# Men1 – Menin, Rattus norvegicus

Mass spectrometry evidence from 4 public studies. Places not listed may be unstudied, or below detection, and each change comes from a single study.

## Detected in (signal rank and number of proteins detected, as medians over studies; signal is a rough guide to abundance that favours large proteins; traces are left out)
- muscle; no. 650 of 1400 (1 study)
- heart primordium; no. 4200 of 7200 (1 study)
- heart; no. 4500 of 6700 (1 study)
- INS-1E cells; no. 5700 of 10000 (1 study)

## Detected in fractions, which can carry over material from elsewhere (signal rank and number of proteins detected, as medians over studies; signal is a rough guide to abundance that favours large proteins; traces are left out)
- INS-1E cells, nucleus; no. 2500 of 9300 (1 study)

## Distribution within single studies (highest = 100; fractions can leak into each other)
- fractions of INS-1E cells: nucleus 100, membranes 42, whole 20, cytoplasm 6

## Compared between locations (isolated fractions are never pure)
- cytoplasm vs total lysate — Rattus norvegicus INS-1E cells — 4.2x lower (n=3)
- membrane fraction vs total lysate — Rattus norvegicus INS-1E cells — 1.6x higher (n=3)
- nucleus vs total lysate — Rattus norvegicus INS-1E cells — 4.6x higher (n=3)
- skeletal muscle vs liver, both fresh frozen — Rattus norvegicus — quantified only in muscle frozen (n=4)